== TG 16:0_17:0_20:4 ==

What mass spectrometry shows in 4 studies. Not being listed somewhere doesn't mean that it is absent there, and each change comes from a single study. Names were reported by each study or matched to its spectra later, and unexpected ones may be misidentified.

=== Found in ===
blood plasma (Mus musculus)	2 studies
bone (Homo sapiens)	1 study
mPDAC1 cells (Mus musculus)	1 study
pancreatic cancer cells (Mus musculus)	1 study

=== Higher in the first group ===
alpha-eleostearic acid (50 uM, 24 h) vs vehicle, in TIFM — mouse pancreatic ductal adenocarcinoma mPDAC1 cells cultured in tumor interstitial fluid medium (TIFM) — 3.1× (n=3)
alpha-eleostearic acid (50 uM, 24 h) vs vehicle, in TIFM plus arginine — mouse pancreatic ductal adenocarcinoma mPDAC1 cells cultured in TIFM supplemented with arginine (1.149 mM) — 2.2× (n=3)
tung oil-BSA vs fatty acid-free BSA, cells in TIFM — mouse mPDAC1 pancreatic cancer cells cultured in TIFM (tumor interstitial fluid medium) — 1.8× (n=3)

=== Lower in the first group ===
lipid-depleted vs lipid-replete serum, in RPMI — KrasG12D; Trp53-null mouse pancreatic ductal adenocarcinoma cells (mPDAC1) cultured in RPMI-1640 — 4.7× (n=3)
lipid-depleted vs lipid-replete serum, in TIFM — KrasG12D; Trp53-null mouse pancreatic ductal adenocarcinoma cells (mPDAC1) cultured in TIFM — 8.7× (n=3)
lipid-depleted vs lipid-replete serum, in TIFM + arginine — KrasG12D; Trp53-null mouse pancreatic ductal adenocarcinoma cells (mPDAC1) cultured in TIFM supplemented with 1.149 mM arginine — 3.9× (n=3)